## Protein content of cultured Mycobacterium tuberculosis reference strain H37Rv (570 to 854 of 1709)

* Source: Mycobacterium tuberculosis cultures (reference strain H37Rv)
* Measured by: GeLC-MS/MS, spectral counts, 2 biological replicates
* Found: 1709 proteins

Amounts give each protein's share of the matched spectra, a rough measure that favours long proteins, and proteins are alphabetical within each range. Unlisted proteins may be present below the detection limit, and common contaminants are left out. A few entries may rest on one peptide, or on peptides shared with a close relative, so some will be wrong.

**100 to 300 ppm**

| Gene or accession | Description |
| --- | --- |
| accA1 | Biotin-dependent 3-methylcrotonyl-coenzyme A carboxylase alpha1 subunit |
| accD6 | Biotin-dependent acetyl-/propionyl-coenzyme A carboxylase beta6 subunit |
| accE5 | Biotin-dependent acetyl-/propionyl-coenzyme A carboxylase epsilon subunit |
| apa | Alanine and proline-rich secreted protein Apa |
| argB | Acetylglutamate kinase |
| argC | N-acetyl-gamma-glutamyl-phosphate reductase |
| argD | Acetylornithine aminotransferase |
| argH | Argininosuccinate lyase |
| aroC | Chorismate synthase |
| atpC | ATP synthase epsilon chain |
| bagA | ATPase BagA |
| bagB | ATPase BagB |
| bpoC | Putative non-heme bromoperoxidase BpoC |
| carD | RNA polymerase-binding transcription factor CarD |
| cdh | Probable CDP-diacylglycerol pyrophosphatase |
| cds1 | L-cysteine desulfhydrase Cds1 |
| clpX | ATP-dependent Clp protease ATP-binding subunit ClpX |
| ctaC | Cytochrome c oxidase subunit 2 |
| ctpA | Copper-exporting P-type ATPase |
| ctpF | Probable cation-transporting ATPase F |
| cysH | Adenosine 5'-phosphosulfate reductase |
| cysK1 | O-acetylserine sulfhydrylase |
| dapB | 4-hydroxy-tetrahydrodipicolinate reductase |
| ddn | Deazaflavin-dependent nitroreductase |
| def | Peptide deformylase |
| dnaA | Chromosomal replication initiator protein DnaA |
| dnaG | DNA primase |
| dprE1 | Decaprenylphosphoryl-beta-D-ribose oxidase |
| dut | Deoxyuridine 5'-triphosphate nucleotidohydrolase |
| dxs | 1-deoxy-D-xylulose-5-phosphate synthase |
| eccA5 | ESX-5 secretion system protein EccA5 |
| eccCb1 | ESX-1 secretion system protein EccCb1 |
| eccE3 | ESX-3 secretion system protein EccE3 |
| echA14 | Probable enoyl-CoA hydratase EchA14 |
| eis | N-acetyltransferase Eis |
| embC | Probable arabinosyltransferase C |
| end | Probable endonuclease 4 |
| ephD | Probable oxidoreductase EphD |
| ephG | Epoxide hydrolase EphG |
| espD | ESX-1 secretion-associated protein EspD |
| espG1 | ESX-1 secretion-associated protein EspG1 |
| espH | ESX-1 secretion-associated protein EspH |
| espI | ESX-1 secretion-associated protein EspI |
| espR | Nucleoid-associated protein EspR |
| fadA6 | Steroid 3-ketoacyl-CoA thiolase FadA6 |
| fadD19 | Medium/long-chain-fatty-acid--CoA/3-oxocholest-4-en-26-oate--CoA ligase |
| fadD23 | Long-chain-fatty-acid--AMP ligase FadD23 |
| fadE12 | Acyl-CoA dehydrogenase FadE12 |
| fadE2 | Probable acyl-CoA dehydrogenase FadE2 |
| fasR | HTH-type transcriptional activator FasR |
| fbiB | Bifunctional F420 biosynthesis protein FbiB |
| folC | Dihydrofolate synthase/folylpolyglutamate synthase |
| folD | Bifunctional protein FolD |
| ftsY | Signal recognition particle receptor FtsY |
| ftsZ | Cell division protein FtsZ |
| glf | UDP-galactopyranose mutase |
| glgB | 1,4-alpha-glucan branching enzyme GlgB |
| glgX | Glycogen operon protein GlgX homolog |
| gltD | Glutamate synthase [NADPH] small chain |
| greA | Transcription elongation factor GreA |
| hisB | Imidazoleglycerol-phosphate dehydratase |
| hisC | Histidinol-phosphate aminotransferase |
| hisD | Histidinol dehydrogenase |
| hns | Histone-like protein Rv3852 |
| hpt | Hypoxanthine-guanine phosphoribosyltransferase |
| hsaA | Flavin-dependent monooxygenase, oxygenase subunit HsaA |
| htm | 2-heptyl-1-hydroxyquinolin-4(1H)-one methyltransferase |
| ilvD | Dihydroxy-acid dehydratase |
| ilvG | Acetolactate synthase large subunit IlvG |
| ilvH | Putative acetolactate synthase small subunit |
| ispD | 2-C-methyl-D-erythritol 4-phosphate cytidylyltransferase |
| lepA | Elongation factor 4 |
| lexA | LexA repressor |
| lipR | Putative acetyl-hydrolase LipR |
| lppX | Putative phthiocerol dimycocerosate transporter LppX |
| lpqL | Probable lipoprotein aminopeptidase LpqL |
| map | Methionine aminopeptidase 2 |
| mazG | Nucleoside triphosphate pyrophosphohydrolase |
| menG | Demethylmenaquinone methyltransferase |
| metB | Cystathionine gamma-synthase |
| metZ | O-succinylhomoserine sulfhydrylase |
| mhuD | Heme oxygenase (mycobilin-producing) |
| mmaA1 | Mycolic acid methyltransferase MmaA1 |
| mprA | Response regulator MprA |
| mshC | L-cysteine:1D-myo-inositol 2-amino-2-deoxy-alpha-D-glucopyranoside ligase |
| mtnN | 5'-methylthioadenosine/S-adenosylhomocysteine nucleosidase |
| mtr | Mycothione reductase |
| murE | UDP-N-acetylmuramoyl-L-alanyl-D-glutamate--2,6-diaminopimelate ligase |
| mutB | Probable methylmalonyl-CoA mutase large subunit |
| mycP3 | Mycosin-3 |
| narX | Nitrate reductase-like protein NarX |
| nuoD | NADH-quinone oxidoreductase subunit D |
| nuoF | NADH-quinone oxidoreductase subunit F |
| nuoH | NADH-quinone oxidoreductase subunit H |
| nuoN | NADH-quinone oxidoreductase subunit N |
| pafA | Pup--protein ligase |
| papA2 | Trehalose-2-sulfate acyltransferase PapA2 |
| parB | Probable chromosome-partitioning protein ParB |
| pat | Aromatic amino acid aminotransferase |
| pdxH | Pyridoxine 5'-phosphate oxidase |
| pfkB | ATP-dependent 6-phosphofructokinase isozyme 2 |
| pks1 | Putative inactive phenolphthiocerol synthesis polyketide synthase type I Pks1 |
| ponA1 | Penicillin-binding protein 1A |
| ppiB | Probable peptidyl-prolyl cis-trans isomerase B |
| ppm1 | Bifunctional apolipoprotein N-acyltransferase/polyprenol monophosphomannose synthase |
| pra | Proline-rich antigen homolog |
| prpD | 2-methylcitrate dehydratase |
| pstP | Serine/threonine protein phosphatase PstP |
| pstS2 | Phosphate-binding protein PstS 2 |
| pta | Phosphate acetyltransferase |
| pup | Prokaryotic ubiquitin-like protein Pup |
| purC | Phosphoribosylaminoimidazole-succinocarboxamide synthase |
| purD | Phosphoribosylamine--glycine ligase |
| purK | N5-carboxyaminoimidazole ribonucleotide synthase |
| purN | Phosphoribosylglycinamide formyltransferase |
| purQ | Phosphoribosylformylglycinamidine synthase subunit PurQ |
| recN | DNA repair protein RecN |
| relA | Bifunctional (p)ppGpp synthase/hydrolase RelA |
| ribD | Riboflavin biosynthesis protein RibD |
| rmlA | Glucose-1-phosphate thymidylyltransferase |
| rplR | Large ribosomal subunit protein uL18 |
| rpsJ | Small ribosomal subunit protein uS10 |
| rpsQ | Small ribosomal subunit protein uS17 |
| Rv0007 | Uncharacterized protein Rv0007 |
| Rv0038 | UPF0301 protein Rv0038 |
| Rv0042c | Possible transcriptional regulatory protein (Probably MarR-family) |
| Rv0079 | Dormancy associated translation inhibitor |
| Rv0135c | Possible transcriptional regulatory protein |
| Rv0141c | SnoaL-like domain-containing protein |
| Rv0149 |  |
| Rv0186 |  |
| Rv0187 | Catechol O-methyltransferase |
| Rv0222 |  |
| Rv0223c | Probable aldehyde dehydrogenase |
| Rv0249c | Probable succinate dehydrogenase [membrane anchor subunit] (Succinic dehydrogenase) |
| Rv0356c | Acyl-coenzyme A thioesterase THEM4 |
| Rv0389 |  |
| Rv0390 |  |
| Rv0394c | Possible secreted protein |
| Rv0400c |  |
| Rv0427c |  |
| Rv0433 | Putative glutamate--cysteine ligase 2 |
| Rv0439c | Probable dehydrogenase/reductase |
| Rv0466 |  |
| Rv0479c | Uncharacterized protein Rv0479c |
| Rv0546c | Conserved protein |
| Rv0634c | Possible glyoxalase II (Hydroxyacylglutathione hydrolase) (GLX II) |
| Rv0647c | Uncharacterized protein Rv0647c |
| Rv0672 |  |
| Rv0740 | Protein Rv0740 |
| Rv0760c | Conserved protein |
| Rv0769 | Uncharacterized oxidoreductase Rv0769 |
| Rv0777 |  |
| Rv0794c |  |
| Rv0811c | Conserved protein |
| Rv0818 |  |
| Rv0854 |  |
| Rv0871 |  |
| Rv0913c | Dioxygenase |
| Rv0939 |  |
| Rv0968 | Uncharacterized protein Rv0968 |
| Rv0973c |  |
| Rv0991c | Conserved serine rich protein |
| Rv1006 |  |
| Rv1058 |  |
| Rv1072 |  |
| Rv1084 |  |
| Rv1106c | 3 beta-hydroxysteroid dehydrogenase/Delta 5-->4-isomerase |
| Rv1109c | Uncharacterized protein Rv1109c |
| Rv1117 |  |
| Rv1118c | Conserved protein |
| Rv1122 |  |
| Rv1126c | Conserved protein |
| Rv1159A | Putative pterin-4-alpha-carbinolamine dehydratase |
| Rv1165 |  |
| Rv1175c |  |
| Rv1178 | Probable aminotransferase Rv1178 |
| Rv1191 |  |
| Rv1194c | Conserved protein |
| Rv1215c | Conserved protein |
| Rv1232c | Conserved protein |
| Rv1234 |  |
| Rv1251c | Uncharacterized protein |
| Rv1260 | Uncharacterized protein Rv1260 |
| Rv1261c | F420H(2)-dependent quinone reductase Rv1261c |
| Rv1275 |  |
| Rv1339 | Uncharacterized protein Rv1339 |
| Rv1377c | Transferase |
| Rv1404 |  |
| Rv1461 | Iron-sulfur cluster assembly SufBD family protein Rv1461 |
| Rv1463 |  |
| Rv1471 |  |
| Rv1488 | Uncharacterized protein Rv1488 |
| Rv1498A | Conserved protein |
| Rv1505c | Transferase |
| Rv1512 |  |
| Rv1513 |  |
| Rv1623c |  |
| Rv1685c | HTH tetR-type domain-containing protein |
| Rv1747 | ABC transporter ATP-binding/permease protein Rv1747 |
| Rv1751 |  |
| Rv1778c | Uncharacterized protein |
| Rv1780 |  |
| Rv1855c | Possible oxidoreductase |
| Rv1864c | Conserved protein |
| Rv1866 | Probable CoA-transferase Rv1866 |
| Rv1874 |  |
| Rv1894c | Uncharacterized protein |
| Rv1899c | Uncharacterized protein Rv1899c |
| Rv1993c | Uncharacterized protein Rv1993c |
| Rv2003c | Uncharacterized protein Rv2003c |
| Rv2028c | Universal stress protein Rv2028c |
| Rv2047c | Uncharacterized protein Rv2047c |
| Rv2074 | F420H(2)-dependent biliverdin reductase |
| Rv2082 | Uncharacterized protein Rv2082 |
| Rv2091c | Uncharacterized protein Rv2091c |
| Rv2114 |  |
| Rv2129c | Probable oxidoreductase |
| Rv2141c |  |
| Rv2172c | Conserved protein |
| Rv2182c | 1-acylglycerol-3-phosphate O-acyltransferase |
| Rv2204c | Protein Rv2204c |
| Rv2216 | Epimerase family protein Rv2216 |
| Rv2315c | Conserved protein |
| Rv2466c | Thioredoxin-like reductase Rv2466c |
| Rv2510c | Conserved protein |
| Rv2528c |  |
| Rv2563 | Uncharacterized ABC transporter permease Rv2563 |
| Rv2565 | Uncharacterized NTE family protein Rv2565 |
| Rv2581c | Uncharacterized protein Rv2581c |
| Rv2603c | Probable transcriptional regulatory protein Rv2603c |
| Rv2613c | AP-4-A phosphorylase |
| Rv2632c | Uncharacterized protein Rv2632c |
| Rv2675c | Methyltransferase domain-containing protein |
| Rv2731 |  |
| Rv2765 |  |
| Rv2788 |  |
| Rv2790c |  |
| Rv2840c | YlxR domain-containing protein |
| Rv2901c | Uncharacterized protein Rv2901c |
| Rv2949c | Chorismate pyruvate-lyase |
| Rv2952 | Phthiotriol/phenolphthiotriol dimycocerosates methyltransferase |
| Rv2969c | Possible conserved membrane or secreted protein |
| Rv2991 |  |
| Rv3040c | Conserved protein |
| Rv3044 |  |
| Rv3058c | Possible transcriptional regulatory protein (Probably TetR-family) |
| Rv3061c |  |
| Rv3087 | Putative diacyglycerol O-acyltransferase Rv3087 |
| Rv3143 | Uncharacterized response regulatory protein Rv3143 |
| Rv3168 | Putative aminoglycoside phosphotransferase |
| Rv3169 |  |
| Rv3205c | Conserved protein |
| Rv3257c |  |
| Rv3259 |  |
| Rv3272 | Probable fatty acyl-CoA transferase Rv3272 |
| Rv3292 | 2-oxoadipate dioxygenase/decarboxylase |
| Rv3340 |  |
| Rv3368c | Possible oxidoreductase |
| Rv3369 |  |
| Rv3390 |  |
| Rv3485c | Probable short-chain type dehydrogenase/reductase |
| Rv3519 |  |
| Rv3520c | Putative coenzyme F420-dependent oxidoreductase Rv3520c |
| Rv3623 |  |
| Rv3661 | Probable phosphatase Rv3661 |
| Rv3713 |  |
| Rv3726 |  |
| Rv3747 |  |
| Rv3755c | Conserved protein |
| Rv3797 |  |
| Rv3818 | Putative Rieske 2Fe-2S iron-sulfur protein Rv3818 |
| Rv3850 |  |
| Rv3920c | Conserved protein similar to jag protein |
| scoA | Probable succinyl-CoA:3-ketoacid coenzyme A transferase subunit A |
| secD | Protein translocase subunit SecD |
| serB1 | Phosphoserine phosphatase SerB1 |
| serS | Serine--tRNA ligase |
| tgs4 | Probable diacyglycerol O-acyltransferase Tgs4 |
| trpE | Anthranilate synthase component 1 |
| trxA | Thioredoxin |
| tyrS | Tyrosine--tRNA ligase |
| ureG | Urease accessory protein UreG |
| uvrD1 | ATP-dependent DNA helicase UvrD1 |
| zwf2 | Glucose-6-phosphate 1-dehydrogenase 2 |